## RHTO_02881 – T-complex protein 1 subunit delta in Rhodotorula toruloides [M7XXZ4]

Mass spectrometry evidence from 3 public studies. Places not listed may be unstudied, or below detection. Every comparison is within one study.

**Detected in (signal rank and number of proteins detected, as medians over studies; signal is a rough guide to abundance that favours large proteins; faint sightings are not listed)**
  cultured cells | rank 510 of 2800 (3 studies, 330 to 570)

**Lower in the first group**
  Rhodotorula toruloides cells grown on xylose in batch bioreactors; 120 h stationary phase vs 48 h exponential phase: 1.7-fold (n=3)
  Rhodotorula toruloides cells grown on xylose in batch bioreactors; 168 h late stationary phase vs 48 h exponential phase: 1.6-fold (n=3)